## Setx – Senataxin, Rattus norvegicus

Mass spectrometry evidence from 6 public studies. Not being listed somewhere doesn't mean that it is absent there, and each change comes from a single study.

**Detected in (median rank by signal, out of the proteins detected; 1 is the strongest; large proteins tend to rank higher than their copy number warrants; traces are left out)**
spermatocytes: no. 1700 of 4300 (1 study)
testis: no. 2300 of 5600 (1 study)
spermatids: no. 2300 of 4200 (1 study)
heart primordium: no. 3100 of 7200 (1 study)
Sertoli cells: no. 2500 of 4400 (1 study)
INS-1 cells: no. 3200 of 5000 (1 study)
primitive heart tube: no. 4400 of 7100 (1 study)
INS-1E cells: no. 6500 of 10000 (1 study)

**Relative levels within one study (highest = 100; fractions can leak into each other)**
testis 100, lung 14, kidney 13

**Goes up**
colonic epithelial cells isolated from male Wistar Munich rats; bile acid diet (1% w/w, 10 days) vs control diet: 1.4× (n=5)

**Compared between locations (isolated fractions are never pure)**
Rattus norvegicus; testis vs kidney: 7.8× higher (n=4)